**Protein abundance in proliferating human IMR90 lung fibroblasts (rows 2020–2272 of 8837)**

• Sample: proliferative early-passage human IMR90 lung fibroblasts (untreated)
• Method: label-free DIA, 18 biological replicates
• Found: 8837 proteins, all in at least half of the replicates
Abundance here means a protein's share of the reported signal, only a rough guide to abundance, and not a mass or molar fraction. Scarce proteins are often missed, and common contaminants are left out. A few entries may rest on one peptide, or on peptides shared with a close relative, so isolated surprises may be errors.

NDUFS5 (NADH dehydrogenase [ubiquinone] iron-sulfur protein 5): 68 ppm; EPHB2 (Ephrin type-B receptor 2): 68 ppm; MRPL58 (Large ribosomal subunit protein mL62): 68 ppm; COL5A1 (Collagen alpha-1(V) chain): 68 ppm; TRIP6 (Thyroid receptor-interacting protein 6): 67 ppm; AKAP12 (A-kinase anchor protein 12): 67 ppm; TMEM245 (Transmembrane protein 245): 67 ppm; ZC3H15 (Zinc finger CCCH domain-containing protein 15): 67 ppm; SNRPF (Small nuclear ribonucleoprotein F): 67 ppm; TTC1 (Tetratricopeptide repeat protein 1): 67 ppm; RRP15 (RRP15-like protein): 67 ppm; YAP1 (Transcriptional coactivator YAP1): 67 ppm; ABI1 (Abl interactor 1): 67 ppm; SUPT6H (Transcription elongation factor SPT6): 67 ppm; AASDHPPT (L-aminoadipate-semialdehyde dehydrogenase-phosphopantetheinyl transferase): 67 ppm; USP7 (Ubiquitin carboxyl-terminal hydrolase 7): 67 ppm; COL2A1 (Collagen alpha-1(II) chain): 67 ppm; TBL2 (Transducin beta-like protein 2): 67 ppm; PURA (Transcriptional activator protein Pur-alpha): 67 ppm; HMG20B (SWI/SNF-related matrix-associated actin-dependent regulator of chromatin subfamily E member 1-related): 67 ppm; ATP6V1D (V-type proton ATPase subunit D): 67 ppm; ANKRD13A (Ankyrin repeat domain-containing protein 13A): 67 ppm; METTL13 (eEF1A lysine and N-terminal methyltransferase): 67 ppm; ABCF3 (ATP-binding cassette sub-family F member 3): 67 ppm; SNX5 (Sorting nexin-5): 67 ppm; KDM3B (Lysine-specific demethylase 3B): 67 ppm; SPART (Spartin): 67 ppm; RBM27 (RNA-binding protein 27): 67 ppm; NAA25 (N-alpha-acetyltransferase 25, NatB auxiliary subunit): 67 ppm.
NAA10 (N-alpha-acetyltransferase 10): 67 ppm; TMED5 (Transmembrane emp24 domain-containing protein 5): 67 ppm; ACSL4 (Long-chain-fatty-acid--CoA ligase 4): 66 ppm; TIA1 (Cytotoxic granule associated RNA binding protein TIA1): 66 ppm; ARFGAP1 (ADP-ribosylation factor GTPase-activating protein 1): 66 ppm; CDC73 (Parafibromin): 66 ppm; ACOT13 (Acyl-coenzyme A thioesterase 13): 66 ppm; POLDIP2 (Polymerase delta-interacting protein 2): 66 ppm; NUP153 (Nuclear pore complex protein Nup153): 66 ppm; IQGAP3 (Ras GTPase-activating-like protein IQGAP3): 66 ppm; PLCG1 (1-phosphatidylinositol 4,5-bisphosphate phosphodiesterase gamma-1): 66 ppm; GEMIN4 (Gem-associated protein 4): 66 ppm; BTF3L4 (Transcription factor BTF3 homolog 4): 66 ppm; MRPS16 (Small ribosomal subunit protein bS16m): 66 ppm; CORO2B (Coronin-2B): 66 ppm; BAG3 (BAG family molecular chaperone regulator 3): 66 ppm; DDX27 (Probable ATP-dependent RNA helicase DDX27): 66 ppm; TPRG1L (Tumor protein p63-regulated gene 1-like protein): 66 ppm; OSBP (Oxysterol-binding protein 1): 66 ppm; ZNF678 (Zinc finger protein 678): 66 ppm; METTL9 (Protein-L-histidine N-pros-methyltransferase): 66 ppm; ZPR1 (Zinc finger protein ZPR1): 65 ppm; CBFB (Core-binding factor subunit beta): 65 ppm; NCAPD2 (Condensin complex subunit 1): 65 ppm; TRIO (Triple functional domain protein): 65 ppm; SAMHD1 (Deoxynucleoside triphosphate triphosphohydrolase SAMHD1): 65 ppm; ANLN (Anillin): 65 ppm; MTR (Methionine synthase): 65 ppm; ELP1 (Elongator complex protein 1): 65 ppm.
ATP5MJ (ATP synthase F(0) complex subunit j, mitochondrial): 65 ppm; COX20 (Cytochrome c oxidase assembly protein COX20, mitochondrial): 65 ppm; STK24 (Serine/threonine-protein kinase 24): 65 ppm; LSM1 (U6 snRNA-associated Sm-like protein LSm1): 65 ppm; USP9X (Ubiquitin carboxyl-terminal hydrolase 9X): 65 ppm; LPCAT1 (Lysophosphatidylcholine acyltransferase 1): 65 ppm; ARMCX3 (Armadillo repeat-containing X-linked protein 3): 65 ppm; AKT1 (RAC-alpha serine/threonine-protein kinase): 65 ppm; FGF2 (Fibroblast growth factor 2): 65 ppm; HTT (Huntingtin): 65 ppm; UGCG (Ceramide glucosyltransferase): 65 ppm; SNAP29 (Synaptosomal-associated protein 29): 65 ppm; RAB13 (Ras-related protein Rab-13): 65 ppm; EPB41L3 (Band 4.1-like protein 3): 65 ppm; TRIP10 (Cdc42-interacting protein 4): 64 ppm; GFM1 (Elongation factor G, mitochondrial): 64 ppm; HDAC7 (Histone deacetylase 7): 64 ppm; MRPL49 (Large ribosomal subunit protein mL49): 64 ppm; IAH1 (Isoamyl acetate-hydrolyzing esterase 1 homolog): 64 ppm; UBA7 (Ubiquitin-like modifier-activating enzyme 7): 64 ppm; NHLRC2 (NHL repeat-containing protein 2): 64 ppm; SCYL1 (N-terminal kinase-like protein): 64 ppm; PPP2R5C (Serine/threonine-protein phosphatase 2A 56 kDa regulatory subunit gamma isoform): 64 ppm; SAP130 (Histone deacetylase complex subunit SAP130): 64 ppm; TLN2 (Talin-2): 64 ppm; ABCC1 (Multidrug resistance-associated protein 1): 64 ppm; GOPC (Golgi-associated PDZ and coiled-coil motif-containing protein): 64 ppm; TTC38 (Tetratricopeptide repeat protein 38): 64 ppm; MINPP1 (Multiple inositol polyphosphate phosphatase 1): 64 ppm.
TMX4 (Thioredoxin-related transmembrane protein 4): 64 ppm; DDX23 (Probable ATP-dependent RNA helicase DDX23): 64 ppm; EBNA1BP2 (Probable rRNA-processing protein EBP2): 64 ppm; MRPL44 (Large ribosomal subunit protein mL44): 64 ppm; SMARCC1 (SWI/SNF complex subunit SMARCC1): 63 ppm; PLPBP (Pyridoxal phosphate homeostasis protein): 63 ppm; RABGGTA (Geranylgeranyl transferase type-2 subunit alpha): 63 ppm; LSM7 (U6 snRNA-associated Sm-like protein LSm7): 63 ppm; CD2AP (CD2-associated protein): 63 ppm; MNAT1 (CDK-activating kinase assembly factor MAT1): 63 ppm; TMEM11 (Transmembrane protein 11, mitochondrial): 63 ppm; LITAF (Lipopolysaccharide-induced tumor necrosis factor-alpha factor): 63 ppm; DCPS (m7GpppX diphosphatase): 63 ppm; SNX27 (Sorting nexin-27): 63 ppm; GALK1 (Galactokinase): 63 ppm; ADPGK (ADP-dependent glucokinase): 63 ppm; CLTB (Clathrin light chain B): 63 ppm; NUP107 (Nuclear pore complex protein Nup107): 63 ppm; LRRC40 (Leucine-rich repeat-containing protein 40): 63 ppm; RPL37 (Large ribosomal subunit protein eL37): 63 ppm; RAB3GAP1 (Rab3 GTPase-activating protein catalytic subunit): 63 ppm; SERPINB8 (Serpin B8): 63 ppm; MRPL16 (Large ribosomal subunit protein uL16m): 63 ppm; EXOSC4 (Exosome complex component RRP41): 63 ppm; NUDCD2 (NudC domain-containing protein 2): 63 ppm; PPP1R10 (Serine/threonine-protein phosphatase 1 regulatory subunit 10): 63 ppm; XAB2 (Pre-mRNA-splicing factor SYF1): 63 ppm; STEAP3 (Metalloreductase STEAP3): 63 ppm; TGOLN2 (Trans-Golgi network integral membrane protein 2): 63 ppm.
DDB2 (DNA damage-binding protein 2): 63 ppm; MRPL9 (Large ribosomal subunit protein bL9m): 63 ppm; SKIC8 (Superkiller complex protein 8): 63 ppm; IRGQ (Immunity-related GTPase family Q protein): 63 ppm; MXRA7 (Matrix-remodeling-associated protein 7): 63 ppm; ANKFY1 (Rabankyrin-5): 63 ppm; TUSC3 (Dolichyl-diphosphooligosaccharide--protein glycosyltransferase subunit TUSC3): 63 ppm; NUBP2 (Cytosolic Fe-S cluster assembly factor NUBP2): 62 ppm; AIDA (Axin interactor, dorsalization-associated protein): 62 ppm; TOR1AIP2: 62 ppm; CHMP3 (Charged multivesicular body protein 3): 62 ppm; CTTNBP2NL (CTTNBP2 N-terminal-like protein): 62 ppm; NIT2 (Omega-amidase NIT2): 62 ppm; ZNF326 (DBIRD complex subunit ZNF326): 62 ppm; TNPO3 (Transportin-3): 62 ppm; SEC23IP (SEC23-interacting protein): 62 ppm; NIPSNAP3A (Protein NipSnap homolog 3A): 62 ppm; TMEM97 (Sigma intracellular receptor 2): 62 ppm; CHMP4B (Charged multivesicular body protein 4b): 62 ppm; PRRC2C (Protein PRRC2C): 62 ppm; SMCHD1 (Structural maintenance of chromosomes flexible hinge domain-containing protein 1): 62 ppm; UBL4A (Ubiquitin-like protein 4A): 62 ppm; ZFYVE16 (Zinc finger FYVE domain-containing protein 16): 62 ppm; HDAC1 (Histone deacetylase 1): 61 ppm; PNO1 (RNA-binding protein PNO1): 61 ppm; ARHGAP18 (Rho GTPase-activating protein 18): 61 ppm; FABP4 (Fatty acid-binding protein, adipocyte): 61 ppm; ARFIP1 (Arfaptin-1): 61 ppm; SORBS3 (Vinexin): 61 ppm.
MRPL17 (Large ribosomal subunit protein bL17m): 61 ppm; TCAF1 (TRPM8 channel-associated factor 1): 61 ppm; POLDIP3 (Polymerase delta-interacting protein 3): 61 ppm; MRPL15 (Large ribosomal subunit protein uL15m): 61 ppm; CSTF2 (Cleavage stimulation factor subunit 2): 61 ppm; CWC15 (Spliceosome-associated protein CWC15 homolog): 61 ppm; ABR (Active breakpoint cluster region-related protein): 61 ppm; EIF2B4 (Translation initiation factor eIF2B subunit delta): 61 ppm; PRPSAP1 (Phosphoribosyl pyrophosphate synthase-associated protein 1): 61 ppm; RALB (Ras-related protein Ral-B): 61 ppm; GNAI3 (Guanine nucleotide-binding protein G(i) subunit alpha-3): 61 ppm; JAM3 (Junctional adhesion molecule C): 61 ppm; MRPS2 (Small ribosomal subunit protein uS2m): 61 ppm; OXCT1 (Succinyl-CoA:3-ketoacid coenzyme A transferase 1, mitochondrial): 61 ppm; PHAX (Phosphorylated adapter RNA export protein): 61 ppm; IFI16 (Gamma-interferon-inducible protein 16): 61 ppm; DAP3 (Small ribosomal subunit protein mS29): 61 ppm; GOLIM4 (Golgi integral membrane protein 4): 61 ppm; GOLGB1 (Golgin subfamily B member 1): 61 ppm; NRP1 (Neuropilin-1): 61 ppm; DST (Dystonin): 61 ppm; PLCB3 (1-phosphatidylinositol 4,5-bisphosphate phosphodiesterase beta-3): 60 ppm; NUDCD3 (NudC domain-containing protein 3): 60 ppm; PWP2 (Periodic tryptophan protein 2 homolog): 60 ppm; PITPNA (Phosphatidylinositol transfer protein alpha isoform): 60 ppm; RAB8B (Ras-related protein Rab-8B): 60 ppm; CLASP1 (CLIP-associating protein 1): 60 ppm; PIGT (GPI-anchor transamidase component PIGT): 60 ppm; MRE11 (Double-strand break repair protein MRE11): 60 ppm.
MSMO1 (Methylsterol monooxygenase 1): 60 ppm; MRPL46 (Large ribosomal subunit protein mL46): 60 ppm; SMNDC1 (Survival of motor neuron-related-splicing factor 30): 60 ppm; RAB34: 60 ppm; NOL6 (Nucleolar protein 6): 60 ppm; SMG1 (Serine/threonine-protein kinase SMG1): 60 ppm; SMARCB1 (SWI/SNF-related matrix-associated actin-dependent regulator of chromatin subfamily B member 1): 60 ppm; LUC7L2 (Putative RNA-binding protein Luc7-like 2): 60 ppm; SLC35E3 (Solute carrier family 35 member E3): 60 ppm; NIF3L1 (NIF3-like protein 1): 60 ppm; LUZP1 (Leucine zipper protein 1): 60 ppm; ILVBL (2-hydroxyacyl-CoA lyase 2): 60 ppm; PGP (Glycerol-3-phosphate phosphatase): 60 ppm; SEC16A (Protein transport protein Sec16A): 60 ppm; ERLIN1 (Erlin-1): 60 ppm; NOL10 (Nucleolar protein 10): 60 ppm; ITPA (Inosine triphosphate pyrophosphatase): 60 ppm; COMMD2 (COMM domain-containing protein 2): 60 ppm; LANCL1 (Glutathione S-transferase LANCL1): 60 ppm; ELOVL1 (Very long chain fatty acid elongase 1): 60 ppm; EXOSC2 (Exosome complex component RRP4): 60 ppm; SLC30A1 (Proton-coupled zinc antiporter SLC30A1): 60 ppm; GALNS (N-acetylgalactosamine-6-sulfatase): 59 ppm; MTCL1 (Microtubule cross-linking factor 1): 59 ppm; KCTD5 (BTB/POZ domain-containing protein KCTD5): 59 ppm; ELAC2 (Zinc phosphodiesterase ELAC protein 2): 59 ppm; EXOSC8 (Exosome complex component RRP43): 59 ppm; ATOX1 (Copper transport protein ATOX1): 59 ppm; TEAD1 (Transcriptional enhancer factor TEF-1): 59 ppm.
UQCRB (Cytochrome b-c1 complex subunit 7): 59 ppm; GSK3B (Glycogen synthase kinase-3 beta): 59 ppm; IGBP1 (Immunoglobulin-binding protein 1): 59 ppm; PPM1F (Protein phosphatase 1F): 59 ppm; LMOD1 (Leiomodin-1): 59 ppm; PURB (Transcriptional regulator protein Pur-beta): 59 ppm; TOMM5 (Mitochondrial import receptor subunit TOM5 homolog): 59 ppm; WFS1 (Wolframin): 59 ppm; CZIB (CXXC motif containing zinc binding protein): 59 ppm; LARP6 (La-related protein 6): 59 ppm; TBCC (Tubulin-specific chaperone C): 59 ppm; CEP83 (Centrosomal protein of 83 kDa): 59 ppm; CPSF3 (Cleavage and polyadenylation specificity factor subunit 3): 59 ppm; EIF2B3 (Translation initiation factor eIF2B subunit gamma): 59 ppm; PRKACB (cAMP-dependent protein kinase catalytic subunit beta): 59 ppm; RANBP9 (Ran-binding protein 9): 59 ppm; DNPEP (Aspartyl aminopeptidase): 59 ppm; NDUFA8 (NADH dehydrogenase [ubiquinone] 1 alpha subcomplex subunit 8): 58 ppm; LIG3 (DNA ligase 3): 58 ppm; UBQLN1 (Ubiquilin-1): 58 ppm; TBC1D2 (TBC1 domain family member 2A): 58 ppm; GNL2 (Nucleolar GTP-binding protein 2): 58 ppm; GGCX (Vitamin K-dependent gamma-carboxylase): 58 ppm; AAK1 (AP2-associated protein kinase 1): 58 ppm; C1orf52 (UPF0690 protein C1orf52): 58 ppm; DDX47 (Probable ATP-dependent RNA helicase DDX47): 58 ppm; CYB5B (Cytochrome b5 type B): 58 ppm; PLRG1 (Pleiotropic regulator 1): 58 ppm; POLR2A (DNA-directed RNA polymerase II subunit RPB1): 58 ppm.
GINS4 (DNA replication complex GINS protein SLD5): 58 ppm; STRN3 (Striatin-3): 58 ppm; EXOC3 (Exocyst complex component 3): 58 ppm; PSPH (Phosphoserine phosphatase): 58 ppm; SNX17 (Sorting nexin-17): 58 ppm; ACOX1 (Peroxisomal acyl-coenzyme A oxidase 1): 58 ppm; PHPT1 (14 kDa phosphohistidine phosphatase): 58 ppm; PROCR (Endothelial protein C receptor): 58 ppm; SIN3A (Paired amphipathic helix protein Sin3a): 58 ppm; LARP4 (La-related protein 4): 58 ppm; HLA-C (HLA class I histocompatibility antigen, C alpha chain): 58 ppm; SON (Protein SON): 58 ppm; TARS2 (Threonine--tRNA ligase, mitochondrial): 58 ppm; DYNLT1 (Dynein light chain Tctex-type 1): 58 ppm; CCAR1 (Cell division cycle and apoptosis regulator protein 1): 58 ppm; BRD9 (Bromodomain-containing protein 9): 57 ppm; CLNS1A (Methylosome subunit pICln): 57 ppm; MRPL24 (Large ribosomal subunit protein uL24m): 57 ppm; LSM12 (Protein LSM12): 57 ppm; WBP2 (WW domain-binding protein 2): 57 ppm; NFU1 (NFU1 iron-sulfur cluster scaffold homolog, mitochondrial): 57 ppm.